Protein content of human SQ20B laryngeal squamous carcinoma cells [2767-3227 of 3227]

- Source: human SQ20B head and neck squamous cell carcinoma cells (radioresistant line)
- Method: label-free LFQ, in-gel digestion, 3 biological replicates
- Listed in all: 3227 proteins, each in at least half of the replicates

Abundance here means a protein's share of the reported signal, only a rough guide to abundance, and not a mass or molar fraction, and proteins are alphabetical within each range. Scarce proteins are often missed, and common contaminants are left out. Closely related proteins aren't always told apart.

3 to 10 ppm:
- ACAP2 – Arf-GAP with coiled-coil, ANK repeat and PH domain-containing protein 2
- ACTR1B – Beta-centractin
- AFG2B – ATPase family gene 2 protein homolog B
- AFTPH – Aftiphilin
- AGRN – Agrin
- AIM1L – Absent in melanoma 1-like protein
- AIM1L – Absent in melanoma 1-like protein
- AP2A2 – AP-2 complex subunit alpha-2
- ARFGEF1 – Brefeldin A-inhibited guanine nucleotide-exchange protein 1
- ARFGEF2 – Brefeldin A-inhibited guanine nucleotide-exchange protein 2
- ARHGEF18 – Rho guanine nucleotide exchange factor 18
- ARVCF – Armadillo repeat protein deleted in velo-cardio-facial syndrome
- ATG7 – Ubiquitin-like modifier-activating enzyme ATG7
- ATP2B1 – Plasma membrane calcium-transporting ATPase 1
- ATP2C1 – Calcium-transporting ATPase
- ATP6V0D1 – V-type proton ATPase subunit d 1
- ATRX – Transcriptional regulator ATRX
- AURKB – Aurora kinase B
- BAG5 – BAG family molecular chaperone regulator 5
- BCL2L12 – Bcl-2-like protein 12
- BCL9L – B-cell CLL/lymphoma 9-like protein
- BET1 – BET1 homolog
- BLOC1S4 – Biogenesis of lysosome-related organelles complex 1 subunit 4
- BMS1 – Ribosome biogenesis protein BMS1 homolog
- BTAF1 – TATA-binding protein-associated factor 172
- C19orf53 – Leydig cell tumor 10 kDa protein homolog
- C1orf122 – Uncharacterized protein C1orf122
- C1orf52 – UPF0690 protein C1orf52
- C20orf27 – UPF0687 protein C20orf27
- CACUL1 – CDK2-associated and cullin domain-containing protein 1
- CASK – Peripheral plasma membrane protein CASK
- CCDC134 – Coiled-coil domain-containing protein 134
- CCNB1 – G2/mitotic-specific cyclin-B1
- CDC123 – Translation initiation factor eIF2 assembly protein
- CDC20 – Cell division cycle protein 20 homolog
- CDC42EP2 – Cdc42 effector protein 2
- CDC42EP3 – Cdc42 effector protein 3
- CDKN2AIP – CDKN2A-interacting protein
- CENPV – Centromere protein V
- CEP170B – Centrosomal protein of 170 kDa protein B
- CEP290 – Centrosomal protein of 290 kDa
- CFAP298 – Cilia- and flagella-associated protein 298
- CHID1 – Chitinase domain-containing protein 1
- CLASP2 – CLIP-associating protein 2
- CLDND1 – Claudin domain-containing protein 1
- CMAS – N-acylneuraminate cytidylyltransferase
- COL7A1 – Collagen alpha-1(VII) chain
- COPRS – Coordinator of PRMT5 and differentiation stimulator
- COPS7B – COP9 signalosome complex subunit 7b
- CPPED1 – Serine/threonine-protein phosphatase CPPED1
- CPSF4 – Cleavage and polyadenylation specificity factor subunit 4
- CRLF3 – Cytokine receptor-like factor 3
- CRNKL1 – Crooked neck-like protein 1
- CRTAP – Cartilage-associated protein
- CTAGE5 – cTAGE family member 5
- CTNND2 – Catenin delta-2
- CTSL – Procathepsin L
- CTTNBP2NL – CTTNBP2 N-terminal-like protein
- CUL5 – Cullin-5
- CWC27 – Peptidyl-prolyl cis-trans isomerase CWC27 homolog
- CYB5R1 – NADH-cytochrome b5 reductase 1
- DCAF13 – DDB1- and CUL4-associated factor 13
- DCK – Deoxycytidine kinase
- DDX10 – Probable ATP-dependent RNA helicase DDX10
- DDX41 – Probable ATP-dependent RNA helicase DDX41
- DDX52 – Probable ATP-dependent RNA helicase DDX52
- DHODH – Dihydroorotate dehydrogenase (quinone), mitochondrial
- DHRS1 – Dehydrogenase/reductase SDR family member 1
- DICER1 – Endoribonuclease Dicer
- DIMT1 – Dimethyladenosine transferase
- DMAC2L – ATP synthase subunit s, mitochondrial
- DNAJC13 – DnaJ homolog subfamily C member 13
- DPH5 – Diphthine methyl ester synthase
- DPH6 – Diphthine--ammonia ligase
- DPP9 – Dipeptidyl peptidase 9
- DSCC1 – Sister chromatid cohesion protein DCC1
- DUSP12 – Dual specificity protein phosphatase 12
- EARS2 – Probable glutamate--tRNA ligase, mitochondrial
- EDC3 – Enhancer of mRNA-decapping protein 3
- EIF2D – Eukaryotic translation initiation factor 2D
- EIF4A2 – Eukaryotic initiation factor 4A-II
- EIF4E2 – Eukaryotic translation initiation factor 4E type 2
- ELP3 – Elongator complex protein 3
- EMC4 – ER membrane protein complex subunit 4
- EMC6 – ER membrane protein complex subunit 6
- EMG1 – Ribosomal RNA small subunit methyltransferase NEP1
- EPN1 – Epsin-1
- EXOC2 – Exocyst complex component 2
- EXOSC7 – Exosome complex component RRP42
- FANCD2 – Fanconi anemia group D2 protein
- FCHO2 – F-BAR domain only protein 2
- FKBP5 – Peptidyl-prolyl cis-trans isomerase FKBP5
- FLOT1 – Flotillin-1
- FMR1 – Fragile X mental retardation protein 1
- FN3KRP – Ketosamine-3-kinase
- FNBP4 – Formin-binding protein 4
- GBA – Glucosylceramidase
- GLA – Alpha-galactosidase A
- GLYAT – Protein bicaudal D homolog 1
- GLYR1 – Cytokine-like nuclear factor N-PAC
- GM2A – Ganglioside GM2 activator
- GOLT1B – Vesicle transport protein GOT1B
- GPN1 – GPN-loop GTPase 1
- GSDMD – Gasdermin-D
- GSK3A – Glycogen synthase kinase-3 alpha
- GUK1 – Guanylate kinase
- HAUS1 – HAUS augmin-like complex subunit 1
- HDDC2 – 5'-deoxynucleotidase HDDC2
- HIKESHI – Protein Hikeshi
- HMGN2 – Non-histone chromosomal protein HMG-17
- HOOK3 – Protein Hook homolog 3
- HRAS – GTPase HRas
- HRSP12 – Ribonuclease UK114
- HYPK – Huntingtin-interacting protein K
- IAH1 – Isoamyl acetate-hydrolyzing esterase 1 homolog
- IFT25 – Intraflagellar transport protein 25 homolog
- IGSF9B – RNA-binding protein Musashi homolog 2
- INPP4B – Inositol polyphosphate 4-phosphatase type II
- ITGA5 – Integrin alpha-5
- IWS1 – Protein IWS1 homolog
- KCTD5 – BTB/POZ domain-containing protein KCTD5
- KIAA0101 – PCNA-associated factor
- KIAA1143 – Uncharacterized protein KIAA1143
- KIAA1468 – LisH domain and HEAT repeat-containing protein KIAA1468
- KIAA2013 – Uncharacterized protein KIAA2013
- KIF16B – Kinesin-like protein KIF16B
- KIZ – Centrosomal protein kizuna
- KLC3 – Kinesin light chain 3
- KNL1 – Outer kinetochore KNL1 complex subunit KNL1
- KNTC1 – Kinetochore-associated protein 1
- KTI12 – Protein KTI12 homolog
- LAMA3 – Laminin subunit alpha-3
- LCLAT1 – Lysocardiolipin acyltransferase 1
- LDLR – Low-density lipoprotein receptor
- LIMS1 – LIM and senescent cell antigen-like-containing domain protein 1
- LNPEP – Leucyl-cystinyl aminopeptidase
- LYPD3 – Ly6/PLAUR domain-containing protein 3
- LZTFL1 – Leucine zipper transcription factor-like protein 1
- MALSU1 – Mitochondrial assembly of ribosomal large subunit protein 1
- MAN2A1 – Alpha-mannosidase 2
- MAPK8 – Mitogen-activated protein kinase 8
- MAPKAPK3 – MAP kinase-activated protein kinase 3
- MARCKSL1 – MARCKS-related protein
- MASTL – Serine/threonine-protein kinase greatwall
- MCRIP2 – MAPK regulated corepressor interacting protein 2
- MECR – Enoyl-[acyl-carrier-protein] reductase, mitochondrial
- MED31 – Mediator of RNA polymerase II transcription subunit 31
- METTL3 – N6-adenosine-methyltransferase 70 kDa subunit
- MFF – Mitochondrial fission factor
- MGLL – Monoglyceride lipase
- MICU2 – Calcium uptake protein 2, mitochondrial
- MID1IP1 – Mid1-interacting protein 1
- MOCOS – Molybdenum cofactor sulfurase
- MREG – Melanoregulin
- MRM1 – rRNA methyltransferase 1, mitochondrial
- MRPL19 – Large ribosomal subunit protein bL19m
- MRPL2 – 39S ribosomal protein L2, mitochondrial
- MRPL27 – 39S ribosomal protein L27, mitochondrial
- MRPL55 – Large ribosomal subunit protein mL55
- MRPS18A – 28S ribosomal protein S18a, mitochondrial
- MRPS18C – Small ribosomal subunit protein bS18m
- MRPS30 – 28S ribosomal protein S30, mitochondrial
- MSRA – Mitochondrial peptide methionine sulfoxide reductase
- MTERF3 – Transcription termination factor 3, mitochondrial
- MTR – Methionine synthase
- NCOA5 – Nuclear receptor coactivator 5
- NCOR1 – Nuclear receptor corepressor 1
- NCOR2 – Nuclear receptor corepressor 2
- NDUFA5 – NADH dehydrogenase [ubiquinone] 1 alpha subcomplex subunit 5
- NDUFAF3 – NADH dehydrogenase [ubiquinone] 1 alpha subcomplex assembly factor 3
- NDUFB10 – NADH dehydrogenase [ubiquinone] 1 beta subcomplex subunit 10
- NECAP1 – Adaptin ear-binding coat-associated protein 1
- NF1 – Neurofibromin
- NMD3 – 60S ribosomal export protein NMD3
- NMT2 – Glycylpeptide N-tetradecanoyltransferase
- NOB1 – RNA-binding protein NOB1
- NOC4L – Nucleolar complex protein 4 homolog
- NOL3 – Nucleolar protein 3
- NT5DC2 – 5-nucleotidase domain-containing protein 2
- NT5DC3 – 5'-nucleotidase domain-containing protein 3
- NTPCR – Cancer-related nucleoside-triphosphatase
- NUDCD3 – NudC domain-containing protein 3
- NUDT19 – Acyl-coenzyme A diphosphatase NUDT19
- NUP43 – Nucleoporin Nup43
- NUSAP1 – Nucleolar and spindle-associated protein 1
- OSBPL11 – Oxysterol-binding protein-related protein 11
- OSBPL9 – Oxysterol-binding protein-related protein 9
- P4HA2 – Prolyl 4-hydroxylase subunit alpha-2
- PAK4 – Serine/threonine-protein kinase PAK 4
- PANK2 – Pantothenate kinase 2, mitochondrial
- PATJ – InaD-like protein
- PCBD1 – Pterin-4-alpha-carbinolamine dehydratase
- PCF11 – Pre-mRNA cleavage complex 2 protein Pcf11
- PDCL – Phosducin-like protein
- PDIA5 – Protein disulfide-isomerase A5
- PDRG1 – p53 and DNA damage-regulated protein 1
- PEX14 – Peroxisomal membrane protein PEX14
- PEX5 – Peroxisomal targeting signal 1 receptor
- PFKFB2 – 6-phosphofructo-2-kinase/fructose-2,6-bisphosphatase 2
- PGM2L1 – Glucose 1,6-bisphosphate synthase
- PHAX – Phosphorylated adapter RNA export protein
- PHLDB2 – Pleckstrin homology-like domain family B member 2
- PIK3CB – Phosphatidylinositol 4,5-bisphosphate 3-kinase catalytic subunit beta isoform
- PIK3R4 – Phosphoinositide 3-kinase regulatory subunit 4
- PISD – Phosphatidylserine decarboxylase proenzyme
- PLCH1 – 1-phosphatidylinositol 4,5-bisphosphate phosphodiesterase eta-1
- PLEK2 – Pleckstrin-2
- PNISR – Arginine/serine-rich protein PNISR
- POLR1F – DNA-directed RNA polymerase I subunit RPA43
- POLR2D – DNA-directed RNA polymerase II subunit RPB4
- POLR2I – DNA-directed RNA polymerase II subunit RPB9
- POLR2M – DNA-directed RNA polymerase II subunit GRINL1A, isoforms 4/5
- POLR3C – DNA-directed RNA polymerase III subunit RPC3
- POLR3G – DNA-directed RNA polymerase III subunit RPC7
- PPAN – Suppressor of SWI4 1 homolog
- PPIL3 – Peptidyl-prolyl cis-trans isomerase
- PPM1B – Protein phosphatase 1B
- PPP2R5E – Serine/threonine-protein phosphatase 2A 56 kDa regulatory subunit epsilon isoform
- PRMT3 – Protein arginine N-methyltransferase 3
- PRPF4B – Serine/threonine-protein kinase PRP4 homolog
- PSMG1 – Proteasome assembly chaperone 1
- PSRC1 – Proline/serine-rich coiled-coil protein 1
- PTPN23 – Tyrosine-protein phosphatase non-receptor type 23
- PYCRL – Pyrroline-5-carboxylate reductase 3
- QRICH1 – Transcriptional regulator QRICH1
- QSOX2 – Sulfhydryl oxidase 2
- QTRT1 – Queuine tRNA-ribosyltransferase catalytic subunit 1
- RAB32 – Ras-related protein Rab-32
- RAB38 – Ras-related protein Rab-38
- RAB43 – Ras-related protein Rab-43
- RAB9A – Ras-related protein Rab-9A
- RABGAP1 – Rab GTPase-activating protein 1
- RACGAP1 – Rac GTPase-activating protein 1
- RAD21 – Double-strand-break repair protein rad21 homolog
- RALBP1 – RalA-binding protein 1
- RASA1 – Ras GTPase-activating protein 1
- RBM12B – RNA-binding protein 12B
- RBM19 – Probable RNA-binding protein 19
- RBM22 – Pre-mRNA-splicing factor RBM22
- RCL1 – RNA 3-terminal phosphate cyclase-like protein
- RCOR1 – REST corepressor 1
- RDH10 – Retinol dehydrogenase 10
- REPS1 – RalBP1-associated Eps domain-containing protein 1
- RER1 – Protein RER1
- RETSAT – All-trans-retinol 13,14-reductase
- RILPL1 – RILP-like protein 1
- RLF – Zinc finger protein Rlf
- RNF113A – E3 ubiquitin-protein ligase RNF113A
- ROCK1 – Rho-associated protein kinase 1
- RPAP2 – Putative RNA polymerase II subunit B1 CTD phosphatase RPAP2
- RPL26L1 – Ribosomal protein uL24-like
- RPRD1A – Regulation of nuclear pre-mRNA domain-containing protein 1A
- RPS6KA3 – Ribosomal protein S6 kinase alpha-3
- RWDD4 – RWD domain-containing protein 4
- S100A8 – Protein S100-A8
- S100A9 – Protein S100-A9
- SBNO1 – Protein strawberry notch homolog 1
- SCAF8 – Protein SCAF8
- SCARB2 – Lysosome membrane protein 2
- SCPEP1 – Retinoid-inducible serine carboxypeptidase
- SCYL2 – SCY1-like protein 2
- SENP3 – Sentrin-specific protease 3
- SEPT10 – Septin-10
- SETD7 – Histone-lysine N-methyltransferase SETD7
- SHC1 – SHC-transforming protein 1
- SHPK – Sedoheptulokinase
- SIRT5 – NAD-dependent protein deacylase sirtuin-5, mitochondrial
- SLC27A4 – Long-chain fatty acid transport protein 4
- SLC44A1 – Choline transporter-like protein 1
- SMAP1 – Stromal membrane-associated protein 1
- SMARCE1 – SWI/SNF-related matrix-associated actin-dependent regulator of chromatin subfamily E member 1
- SOAT1 – Sterol O-acyltransferase 1
- SOWAHC – Ankyrin repeat domain-containing protein SOWAHC
- SPATS2 – Spermatogenesis-associated serine-rich protein 2
- SPC25 – Kinetochore protein Spc25
- SPINT1 – Kunitz-type protease inhibitor 1
- SRPK2 – SRSF protein kinase 2
- SSH3 – Protein phosphatase Slingshot homolog 3
- STK39 – STE20/SPS1-related proline-alanine-rich protein kinase
- STX10 – Syntaxin-10
- STX18 – Syntaxin-18
- SVIL – Supervillin
- TACC1 – Transforming acidic coiled-coil-containing protein 1
- TAF9 – Transcription initiation factor TFIID subunit 9B
- TBC1D10B – TBC1 domain family member 10B
- TBC1D4 – TBC1 domain family member 4
- TBCE – Tubulin-specific chaperone E
- TCAF1 – TRPM8 channel-associated factor 1
- THYN1 – Thymocyte nuclear protein 1
- TIA1 – Nucleolysin TIA-1 isoform p40
- TLE5 – TLE family member 5
- TMEM205 – Transmembrane protein 205
- TMX3 – Protein disulfide-isomerase TMX3
- TNFRSF10A – Tumor necrosis factor receptor superfamily member 10A
- TNIP1 – TNFAIP3-interacting protein 1
- TOM1 – Target of Myb1 membrane trafficking protein
- TONSL – Tonsoku-like protein
- TOR1A – Torsin-1A
- TOX4 – TOX high mobility group box family member 4
- TP53BP1 – Tumor suppressor p53-binding protein 1
- TP53I3 – Quinone oxidoreductase PIG3
- TRADD – Tumor necrosis factor receptor type 1-associated DEATH domain protein
- TRAM1 – Translocating chain-associated membrane protein 1
- TRIM32 – E3 ubiquitin-protein ligase TRIM32
- TSEN34 – tRNA-splicing endonuclease subunit Sen34
- TTC27 – Tetratricopeptide repeat protein 27
- TTI2 – TELO2-interacting protein 2
- TTLL6 – Tubulin polyglutamylase TTLL6
- TUBGCP4 – Gamma-tubulin complex component 4
- TUT7 – Terminal uridylyltransferase 7
- UBR2 – E3 ubiquitin-protein ligase UBR2
- UPF2 – Regulator of nonsense transcripts 2
- UPF3B – Regulator of nonsense transcripts 3B
- UQCRQ – Cytochrome b-c1 complex subunit 8
- URB1 – Nucleolar pre-ribosomal-associated protein 1
- URI1 – Unconventional prefoldin RPB5 interactor 1
- USP47 – Ubiquitin carboxyl-terminal hydrolase 47
- UTP11 – Probable U3 small nucleolar RNA-associated protein 11
- UTP18 – U3 small nucleolar RNA-associated protein 18 homolog
- UTP23 – rRNA-processing protein UTP23 homolog
- VAV2 – Guanine nucleotide exchange factor VAV2
- VPS28 – Vacuolar protein sorting-associated protein 28 homolog
- VPS33B – Vacuolar protein sorting-associated protein 33B
- WAPL – Wings apart-like protein homolog
- WASF2 – Actin-binding protein WASF2
- WDR36 – WD repeat-containing protein 36
- WDR87 – WD repeat-containing protein 87
- WNK1 – Serine/threonine-protein kinase WNK1
- WRAP53 – Telomerase Cajal body protein 1
- XPO4 – Exportin-4
- XRCC4 – DNA repair protein XRCC4
- ZBTB8OS – Protein archease
- ZCCHC3 – Zinc finger CCHC domain-containing protein 3
- ZFAND2B – AN1-type zinc finger protein 2B
- ZNF428 – Zinc finger protein 428
- ZNHIT6 – Box C/D snoRNA protein 1
- ZWILCH – Protein zwilch homolog

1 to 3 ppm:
- ABLIM1 – Actin-binding LIM protein 1
- ACAA2 – 3-ketoacyl-CoA thiolase, mitochondrial
- AKAP9 – A-kinase anchor protein 9
- AP2S1 – AP-2 complex subunit sigma
- ARAP1 – Arf-GAP with Rho-GAP domain, ANK repeat and PH domain-containing protein 1
- ASAP1 – Arf-GAP with SH3 domain, ANK repeat and PH domain-containing protein 1
- AURKA – Aurora kinase A
- BCAP29 – B-cell receptor-associated protein 29
- C11orf54 – Ester hydrolase C11orf54
- C3 – Complement C3
- C5orf22 – UPF0489 protein C5orf22
- CCDC178 – Coiled-coil domain-containing protein 178
- CCDC186 – Coiled-coil domain-containing protein 186
- CCNB2V – G2/mitotic-specific cyclin-B2
- CD320 – CD320 antigen
- CDK5 – Cyclin-dependent kinase 5
- CEFIP – Cardiac-enriched FHL2-interacting protein
- CHAF1A – Chromatin assembly factor 1 subunit A
- COL2A1 – Collagen alpha-1(II) chain
- CTIF – CBP80/20-dependent translation initiation factor
- CUX1 – Protein CASP
- CYBA – Cytochrome b-245 light chain
- DUSP11 – RNA/RNP complex-1-interacting phosphatase
- ELP5 – Elongator complex protein 5
- ENDOG – Endonuclease G, mitochondrial
- EXOSC3 – Exosome complex component RRP40
- FAM107B – Protein FAM107B
- FAM177A1 – Protein FAM177A1
- FDFT1 – Squalene synthase
- FLAD1 – FAD synthase
- FOSL2 – Fos-related antigen 2
- FXN – Frataxin, mitochondrial
- GCC1 – GRIP and coiled-coil domain-containing protein 1
- GRK2 – Beta-adrenergic receptor kinase 1
- GTSE1 – G2 and S phase-expressed protein 1
- HARS2 – Histidine--tRNA ligase, mitochondrial
- HDAC6 – Protein deacetylase HDAC6
- HIP1 – Huntingtin-interacting protein 1
- HOOK2 – Protein Hook homolog 2
- IGFBP3 – Insulin-like growth factor-binding protein 3
- IGFBP6 – Insulin-like growth factor-binding protein 6
- IMP4 – U3 small nucleolar ribonucleoprotein protein IMP4
- KIAA1217 – Sickle tail protein homolog
- KIF14 – Kinesin-like protein KIF14
- LIMD1 – LIM domain-containing protein 1
- LOC101928524 – Pre-mRNA-splicing factor 18
- LSM12 – Protein LSM12
- MAP7D3 – MAP7 domain-containing protein 3
- MAPRE2 – Microtubule-associated protein RP/EB family member 2
- MARS2 – Methionine--tRNA ligase, mitochondrial
- MAZ – Myc-associated zinc finger protein
- MCAT – Malonyl-CoA-acyl carrier protein transacylase, mitochondrial
- MED25 – Mediator of RNA polymerase II transcription subunit 25
- MED8 – Mediator of RNA polymerase II transcription subunit 8
- NCAPD3 – Condensin-2 complex subunit D3
- NKRF – NF-kappa-B-repressing factor
- NMRAL1 – NmrA-like family domain-containing protein 1
- NOL8 – Nucleolar protein 8
- NSMCE3 – Non-structural maintenance of chromosomes element 3 homolog
- NUDT9 – ADP-ribose pyrophosphatase, mitochondrial
- ODR4 – Protein odr-4 homolog
- OTUD4 – OTU domain-containing protein 4
- PAPSS2 – Bifunctional 3'-phosphoadenosine 5'-phosphosulfate synthase 2
- PARG – Poly(ADP-ribose) glycohydrolase
- PCM1 – Pericentriolar material 1 protein
- PEX13 – Peroxisomal membrane protein PEX13
- PHF3 – PHD finger protein 3
- PMS2 – Mismatch repair endonuclease PMS2
- POLR2F – DNA-directed RNA polymerases I, II, and III subunit RPABC2
- PPCS – Phosphopantothenate--cysteine ligase
- PTDSS1 – Phosphatidylserine synthase 1
- RABL3 – Rab-like protein 3
- RARS2 – Probable arginine--tRNA ligase, mitochondrial
- RBMXL1 – RNA binding motif protein, X-linked-like-1
- RCN3 – Reticulocalbin-3
- RIOX1 – Ribosomal oxygenase 1
- RNF25 – E3 ubiquitin-protein ligase RNF25
- RPAP1 – RNA polymerase II-associated protein 1
- SAMD4B – Protein Smaug homolog 2
- SAMD9L – Sterile alpha motif domain-containing protein 9-like
- SCLT1 – Sodium channel and clathrin linker 1
- SDE2 – Splicing regulator SDE2
- SETX – Probable helicase senataxin
- ST14 – Suppressor of tumorigenicity 14 protein
- ST7 – Suppressor of tumorigenicity 7 protein
- STAU2 – Double-stranded RNA-binding protein Staufen homolog 2
- STT3B – Dolichyl-diphosphooligosaccharide--protein glycosyltransferase subunit STT3B
- TANC1 – Protein TANC1
- TAX1BP1 – Tax1-binding protein 1
- TERF2IP – Telomeric repeat-binding factor 2-interacting protein 1
- THNSL1 – Threonine synthase-like 1
- TIMM13 – Mitochondrial import inner membrane translocase subunit Tim13
- TMEM9 – Transmembrane protein 9
- TOE1 – Target of EGR1 protein 1
- TP53 – Cellular tumor antigen p53
- TP53BP2 – Apoptosis-stimulating of p53 protein 2
- TRMT5 – tRNA (guanine(37)-N(1))-methyltransferase
- UEVLD – Ubiquitin-conjugating enzyme E2 variant 3
- UNC13D – Protein unc-13 homolog D
- UQCC2 – Ubiquinol-cytochrome-c reductase complex assembly factor 2
- UTP3 – Something about silencing protein 10
- VDAC3 – Non-selective voltage-gated ion channel VDAC3
- WASL – Actin nucleation-promoting factor WASL
- WDR4 – tRNA (guanine-N(7)-)-methyltransferase non-catalytic subunit WDR4
- WDR6 – WD repeat-containing protein 6
- YAE1 – Protein YAE1 homolog
- ZC3H8 – Zinc finger CCCH domain-containing protein 8
- ZNF638 – Zinc finger protein 638

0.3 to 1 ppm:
- CTCF – Transcriptional repressor CTCF
- FAM83G – Protein FAM83G
- HACD2 – Very-long-chain (3R)-3-hydroxyacyl-CoA dehydratase 2
- IRS1 – Insulin receptor substrate 1
- JAG1 – Protein jagged-1
- LATS1 – Serine/threonine-protein kinase LATS1
- MRPS11 – Small ribosomal subunit protein uS11m
- PPP2R5A – Serine/threonine-protein phosphatase 2A 56 kDa regulatory subunit alpha isoform
- RNASEH1 – Ribonuclease H1
- SIPA1 – Signal-induced proliferation-associated protein 1
- TGFBI – Transforming growth factor-beta-induced protein ig-h3
- UIMC1 – BRCA1-A complex subunit RAP80
- ZNF578 – Zinc finger protein 578
- ZNFX1 – NFX1-type zinc finger-containing protein 1

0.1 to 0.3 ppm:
- TIMP2 – Metalloproteinase inhibitor 2
- UBA52 – Ubiquitin-ribosomal protein eL40 fusion protein